menA (1,4-dihydroxy-2-naphthoate octaprenyltransferase), Bacillus subtilis [P39582]

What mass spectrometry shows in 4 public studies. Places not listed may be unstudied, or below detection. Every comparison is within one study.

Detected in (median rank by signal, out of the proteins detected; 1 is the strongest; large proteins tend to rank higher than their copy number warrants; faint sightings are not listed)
* cultured cells — rank 1200 of 2000 (2 studies, 1100 to 1200)

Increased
* rsbRA and rsbS stop codons with other stressosome component deletions vs wild type, untreated, in Bacillus subtilis PY79 cells with stop codons in rsbRA and rsbS and deletion of other stressosome components vs Bacillus subtilis PY79 wild-type cells: 1.7x (n=3)

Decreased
* 30 min at 54 °C vs before heat shock, ymcA deletion, in Bacillus subtilis cultures grown in LB medium at 37 °C: 12x (n=3)
* 32 h vs 8 h of biofilm growth, in pellicle biofilm of Bacillus subtilis NCIB 3610: quantified only in 8 h (n=3)